Title: Dual E2 ubiquitin-conjugating enzyme/E3 ubiquitin-protein ligase BIRC6 (BIRC6) in Homo sapiens (entries 1 to 215 of 645)

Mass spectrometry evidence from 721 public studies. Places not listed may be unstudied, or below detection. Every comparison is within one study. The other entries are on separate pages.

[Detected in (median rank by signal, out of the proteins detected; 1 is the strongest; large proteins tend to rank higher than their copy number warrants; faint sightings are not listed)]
* OCI-Ly1 cells — no. 290 of 7900 (1 study)
* JJN-3 cells — no. 310 of 8400 (1 study)
* D283 Med cells — no. 380 of 9600 (1 study)
* A549 cells (Homo sapiens with Simian adenovirus Y25 with Severe acute respiratory syndrome coronavirus 2) — no. 370 of 6400 (1 study)
* NCI-H929 cells — no. 440 of 8500 (1 study)
* THP-1 macrophages (Homo sapiens with Vaccinia virus) — no. 410 of 7200 (1 study)
* A549-hACE2 cells (Homo sapiens with Severe acute respiratory syndrome coronavirus 2) — no. 510 of 6700 (1 study)
* NCI-H1568 cells — no. 530 of 7200 (1 study)
* HCCLM3 cells — no. 480 of 5800 (1 study)
* MDA-MB-231-LM2 cells — no. 480 of 5600 (1 study)
* RC-K8 cells — no. 570 of 7800 (1 study)
* A549-hACE2 cells — no. 560 of 6700 (1 study)
* ovarian clear cell carcinoma cells — no. 560 of 6100 (1 study)
* KBM-7 cells — no. 640 of 7500 (1 study)
* renal proximal tubular epithelial cells (Homo sapiens with BK polyomavirus) — no. 650 of 7500 (1 study)
* MRC-5 cells (Homo sapiens with Simian adenovirus Y25 with Severe acute respiratory syndrome coronavirus 2) — no. 570 of 5900 (1 study)
* naive pluripotent stem cells — no. 510 of 4300 (1 study)
* fibroblasts (Homo sapiens with Murine respirovirus) — no. 680 of 7300 (1 study)
* MRC-5 cells — no. 620 of 5900 (1 study)
* GP2d cells — no. 640 of 6200 (1 study)
* renal proximal tubular epithelial cells — no. 710 of 7500 (1 study)
* LM2 cells — no. 700 of 7400 (1 study)
* BT-20 cells — no. 780 of 8100 (1 study)
* urothelial cells (Homo sapiens with BK polyomavirus) — no. 770 of 7500 (1 study)
* LS180 cells — no. 970 of 11000 (1 study)
* fibroblasts (Homo sapiens with human cytomegalovirus) — no. 790 of 6600 (1 study)
* A-498 cells — no. 850 of 7400 (1 study)
* mesangial cells — no. 830 of 6800 (1 study)
* urothelial cells — no. 880 of 7500 (1 study)
* cervical squamous cell carcinoma cells — no. 830 of 6300 (1 study)
* cultured breast cell line — no. 870 of 6900 (1 study)
* NALM-6 cells — no. 970 of 8100 (1 study)
* 1321N1 cells — no. 1100 of 11000 (1 study)
* 1BR3-hTERT cells — no. 930 of 7400 (1 study)
* MDA-MB-468 cells — no. 860 of 6200 (4 studies, 250 to 1100)
* HFFF2 cells (Homo sapiens with Human betaherpesvirus 5) — no. 940 of 6800 (1 study)
* HFFF-TERT fibroblasts (Homo sapiens with Human betaherpesvirus 5) — no. 970 of 7000 (2 studies, 710 to 1200)
* kidney tubular epithelial cells — no. 1100 of 9200 (1 study)
* OVCAR-8 cells — no. 940 of 6300 (2 studies, 630 to 1200)
* SK-MEL-28 cells — no. 1200 of 11000 (1 study)
* COR-L24 cells — no. 1100 of 8500 (1 study)
* MEL202 R625G-DEG cells — no. 1100 of 7900 (1 study)
* SNU-423 cells — no. 1000 of 6600 (1 study)
* LS1034 cells — no. 1100 of 7900 (1 study)
* pleura — no. 940 of 5500 (1 study)
* bone marrow mesenchymal stem cells — no. 1100 of 7100 (1 study)
* MCF7 and T47D cells — no. 1100 of 7400 (1 study)
* dermal microvascular endothelial cells — no. 1100 of 6500 (1 study)
* fibroblasts — no. 1200 of 7300 (3 studies, 710 to 4400)
* giant cell tumor of bone cells — no. 1200 of 7000 (1 study)
* K029A cells — no. 1200 of 6600 (1 study)
* HFFF2 cells — no. 1200 of 6700 (1 study)
* iPSC-derived neuronal cells — no. 1300 of 7600 (1 study)
* HaCaT cells (Homo sapiens with Human alphaherpesvirus 1) — no. 1100 of 5800 (1 study)
* U1 cells (Homo sapiens with Human immunodeficiency virus 1) — no. 1200 of 6400 (1 study)
* HFFF-TERT fibroblasts (Homo sapiens with human cytomegalovirus) — no. 1200 of 5800 (1 study)
* sperm — no. 1100 of 5000 (3 studies, 700 to 2500)
* mesenchymal stem cells — no. 1300 of 6900 (2 studies, 900 to 1700)
* Patu-T cells — no. 820 of 2800 (1 study)
* osteoblasts — no. 1300 of 7100 (1 study)
* A549 cells (Homo sapiens with Influenza B virus) — no. 1200 of 5300 (1 study)
* HFFF-TERT fibroblasts — no. 1300 of 6900 (2 studies, 780 to 1900)
* Hep3B2.1-7 cells — no. 1300 of 6600 (1 study)
* low-grade serous ovarian cancer cells — no. 960 of 3400 (1 study)
* HT-1080 cells — no. 1500 of 8200 (3 studies, 1500 to 2500)
* HFFF-TERT fibroblasts (Homo sapiens with Vaccinia virus) — no. 1400 of 6900 (2 studies, 820 to 2000)
* cultured cancer cells — no. 1500 of 8300 (1 study)
* HPAC cells — no. 1300 of 6100 (1 study)
* Ewing sarcoma xenograft tumors (Homo sapiens with Mus musculus) — no. 1300 of 5600 (1 study)
* placenta barrier model — no. 1400 of 7000 (1 study)
* SK-BR-3 cells — no. 1300 of 5700 (2 studies, 280 to 2300)
* MUTZ-3 cells — no. 1100 of 4200 (1 study)
* AsPC-1 cells — no. 1300 of 5300 (2 studies, 1100 to 1400)
* A549 cells (Homo sapiens with Human adenovirus C serotype 5) — no. 1300 of 5600 (1 study)
* SCC13 cells — no. 1200 of 4400 (1 study)
* HEK293 Flp-In cells — no. 1600 of 8400 (1 study)
* Ramos cells — no. 1400 of 6600 (3 studies, 330 to 2500)
* cancer cell lines — no. 1500 of 6900 (2 studies, 1200 to 1900)
* KCNR cells — no. 1700 of 8700 (1 study)
* liver sinusoidal endothelial cells — no. 1500 of 6800 (1 study)
* A673 cells — no. 1400 of 5900 (2 studies, 1400 to 1500)
* TT cells — no. 1700 of 8100 (1 study)
* CHP-212 cells — no. 810 of 1900 (1 study)
* osteosarcoma cells — no. 1600 of 7100 (1 study)
* Panc 10.05 cells — no. 1400 of 5500 (1 study)
* A1847 cells — no. 1200 of 4400 (1 study)
* SaOS-2 cells — no. 1400 of 5400 (2 studies, 1200 to 1500)
* ARPE-19 cells — no. 1700 of 8300 (1 study)
* SNU-C5 cells (Homo sapiens with Escherichia coli) — no. 1800 of 9100 (1 study)
* T-ALL cells — no. 1700 of 7500 (1 study)
* RKO cells — no. 1500 of 5600 (8 studies, middle half 1300 to 1700)
* RT-112 cells — no. 1000 of 2600 (1 study)
* soleus muscle — no. 1500 of 5800 (1 study)
* skeletal muscle fibers — no. 1100 of 2800 (2 studies, 880 to 1200)
* LNCaP AI cells — no. 1600 of 6700 (1 study)
* A549 cells (Homo sapiens with Influenza A virus) — no. 1700 of 7100 (4 studies, 1400 to 3800)
* CD34+ hematopoietic stem/progenitor cells — no. 1700 of 7000 (1 study)
* fibroblasts (Homo sapiens with Human betaherpesvirus 5) — no. 1700 of 6900 (1 study)
* Burkitt lymphoma tumor — no. 1400 of 4900 (1 study)
* SH-SY5Y cells — no. 1800 of 7500 (12 studies, middle half 1300 to 3000)
* GSC456 glioblastoma stem cells — no. 1700 of 7000 (1 study)
* SW1990 cells — no. 1800 of 7000 (1 study)
* pancreatic duct-like organoids — no. 1500 of 5000 (2 studies, 420 to 2600)
* TIG-3 cells — no. 1700 of 6700 (1 study)
* SNU-C5 cells — no. 1900 of 8000 (1 study)
* iPSC-derived neural cells — no. 2000 of 8300 (1 study)
* SUM159PT cells — no. 1700 of 6000 (4 studies, 390 to 2900)
* MAST109 cells — no. 2100 of 8700 (1 study)
* heart left ventricle — no. 1600 of 5300 (2 studies, 400 to 2800)
* embryonic stem cells — no. 1900 of 7200 (5 studies, 800 to 4000)
* tumor — no. 1800 of 6200 (1 study)
* U937 cells — no. 1600 of 5400 (6 studies, 470 to 2200)
* lung microvascular endothelial cells — no. 1500 of 4600 (1 study)
* blood platelets — no. 1500 of 4100 (1 study)
* OPM-2 cells — no. 2100 of 8100 (1 study)
* hTERT RPE-1 cells — no. 2100 of 7800 (2 studies, 500 to 3600)
* SK-N-BE(2) cells (Homo sapiens with Human alphaherpesvirus 3) — no. 1700 of 5600 (1 study)
* visceral adipose tissue — no. 1100 of 2300 (1 study)
* SIG-M5 cells — no. 1800 of 5800 (1 study)
* HAP1 cells — no. 2000 of 7100 (11 studies, middle half 900 to 2700)
* synovial membrane — no. 2000 of 7000 (1 study)
* subcutaneous adipose tissue — no. 1100 of 2200 (1 study)
* PSN1 cells — no. 2200 of 8900 (1 study)
* SKM-1 cells — no. 1800 of 6000 (1 study)
* HEL92.1.7 cells — no. 1800 of 5800 (1 study)
* KYSE-270 cells — no. 2200 of 8300 (1 study)
* Mast97 cells — no. 2200 of 8700 (1 study)
* glioma stem cells — no. 2200 of 8500 (2 studies, 1800 to 2600)
* H9 embryonic stem cells — no. 1600 of 4600 (1 study)
* Kasumi-1 cells — no. 1600 of 4500 (3 studies, 1400 to 2300)
* glioblastoma cells — no. 2200 of 8700 (2 studies, 700 to 3800)
* WM239A cells — no. 2000 of 7200 (1 study)
* lentoid bodies — no. 2300 of 8700 (1 study)
* KG-1 cells — no. 1900 of 6000 (1 study)
* DAOY cells — no. 1900 of 5900 (2 studies, 1000 to 2700)
* ML-2 cells — no. 1900 of 5800 (1 study)
* HL-60 cells — no. 1900 of 5700 (3 studies, 680 to 2200)
* cancer-associated fibroblasts — no. 2000 of 6700 (2 studies, 1100 to 3000)
* SET-2 cells — no. 1900 of 5900 (1 study)
* colon organoids — no. 1800 of 5400 (2 studies, 700 to 2900)
* K562 cells — no. 2000 of 6200 (19 studies, middle half 1100 to 2600)
* peripheral blood mononuclear cells — no. 1900 of 5900 (3 studies, 1700 to 2700)
* RS4;11 cells — no. 1900 of 5800 (1 study)
* embryoid bodies — no. 2100 of 7200 (1 study)
* colorectal cancer organoids — no. 2000 of 6300 (2 studies, 860 to 3100)
* Mono-Mac-6 cells — no. 1900 of 6000 (1 study)
* U251 cells — no. 2100 of 6600 (2 studies, 1700 to 2400)
* KG-1a cells — no. 2000 of 6000 (1 study)
* BT-549 cells — no. 2200 of 7200 (2 studies, 1900 to 2500)
* iPSC-derived microglia — no. 2100 of 6700 (2 studies, 830 to 3400)
* MNT-1 cells — no. 2000 of 5800 (2 studies, 720 to 3200)
* PLB-985 cells — no. 2000 of 5900 (1 study)
* MM6 cells — no. 2000 of 5900 (1 study)
* CHME3 cells — no. 1600 of 3800 (1 study)
* DLD-1 cells — no. 1900 of 5200 (6 studies, 1300 to 3400)
* SKOV3-IP1 cells — no. 2100 of 6300 (1 study)
* head and neck squamous cell carcinoma tumor — no. 2500 of 9200 (1 study)
* T24 cells — no. 2300 of 7700 (2 studies, 1100 to 3500)
* prostate cancer organoids — no. 2200 of 7100 (1 study)
* gingival fibroblasts (Homo sapiens with Human alphaherpesvirus 1) — no. 1900 of 5200 (1 study)
* Ishikawa cells — no. 2200 of 6800 (1 study)
* NCI-H2030 cells — no. 2100 of 6200 (1 study)
* SW480 and SW620 cells — no. 1600 of 3700 (1 study)
* cholangiocytes — no. 2300 of 7500 (1 study)
* MCF-7 cells — no. 2200 of 6600 (17 studies, middle half 1300 to 3100)
* bladder cancer cell lines — no. 1800 of 4900 (1 study)
* SCaBER cells — no. 2000 of 5400 (1 study)
* intestinal epithelial cell monolayers — no. 2000 of 5500 (1 study)
* EOL-1 cells — no. 2000 of 5900 (1 study)
* foreskin fibroblasts — no. 2300 of 7200 (1 study)
* NB4 cells — no. 2100 of 6000 (1 study)
* MOLM-13 cells — no. 2100 of 5800 (3 studies, 1300 to 2900)
* skeletal muscle — no. 1900 of 5100 (1 study)
* induced neurons — no. 2400 of 7600 (3 studies, 1600 to 4200)
* KM12L4a cells — no. 2000 of 5600 (1 study)
* stem cell-derived cerebral organoids — no. 2000 of 5600 (1 study)
* PNT1A cells — no. 2000 of 5300 (1 study)
* A549 cells — no. 2200 of 6700 (22 studies, middle half 1700 to 2900)
* induced pluripotent stem cells — no. 2400 of 7700 (15 studies, middle half 1300 to 3300)
* OCI-AML5 cells — no. 2100 of 5900 (1 study)
* Calu-3 cells (Homo sapiens with Severe acute respiratory syndrome coronavirus 2) — no. 2400 of 7400 (4 studies, 1300 to 4600)
* melanoma — no. 2400 of 7400 (2 studies, 1900 to 2800)
* OCI-AML3 cells — no. 1800 of 4300 (3 studies, 1600 to 2900)
* LP-1 cells — no. 2500 of 8100 (1 study)
* MM.1S cells — no. 2300 of 6800 (5 studies, 290 to 3700)
* SU.86.86 cells — no. 2500 of 7900 (1 study)
* NT2-D1 cells — no. 2000 of 4800 (1 study)
* MOLT-4 cells — no. 2100 of 5600 (2 studies, 1600 to 2600)
* THP-1 cells (Homo sapiens with Semliki Forest virus) — no. 2000 of 4900 (1 study)
* NB1 cells — no. 2600 of 8300 (2 studies, 1400 to 3800)
* triple-negative breast cancer cells — no. 1400 of 2300 (1 study)
* Caco-2 cells (Homo sapiens with Severe acute respiratory syndrome coronavirus 2) — no. 2300 of 6300 (2 studies, 1800 to 2700)
* colon goblet cells — no. 2400 of 6800 (1 study)
* PL-21 cells — no. 2200 of 5700 (1 study)
* HaCaT cells — no. 2600 of 8400 (3 studies, 1200 to 3700)
* MIA PaCa-2 cells — no. 2300 of 6100 (8 studies, middle half 1400 to 3000)
* hepatic progenitor cells — no. 1700 of 3400 (1 study)
* U2OS cells — no. 2400 of 6700 (12 studies, middle half 1200 to 2700)
* retinal pigment epithelium — no. 2400 of 7100 (1 study)
* iPS cells — no. 1800 of 3800 (4 studies, 1400 to 3000)
* lung tumor — no. 2200 of 5700 (2 studies, 1800 to 2600)
* NCI-H838 cells — no. 1700 of 3100 (1 study)
* tumor pericytes — no. 2200 of 5600 (1 study)
* bone marrow plasma cells — no. 2300 of 5900 (1 study)
* PC-3 cells — no. 2300 of 5800 (10 studies, middle half 1800 to 3300)
* UM-UC-3 cells — no. 1900 of 4100 (2 studies, 1700 to 2100)
* OV81.2 cells — no. 2500 of 7200 (1 study)
* GAMG cells — no. 2500 of 7000 (2 studies, 2300 to 2700)
* Caco-2 cells — no. 2300 of 6000 (4 studies, 1700 to 2900)
* A2780 cells — no. 2600 of 7300 (3 studies, 2500 to 3200)
* MCF10A cells — no. 2600 of 7300 (4 studies, 420 to 3400)
* H1299 cells — no. 2600 of 7300 (3 studies, 2600 to 3400)
* prefrontal cortex — no. 2800 of 8500 (1 study)
* hepatic stellate cells — no. 2500 of 6400 (1 study)
* BJ-5ta cells — no. 2500 of 6400 (1 study)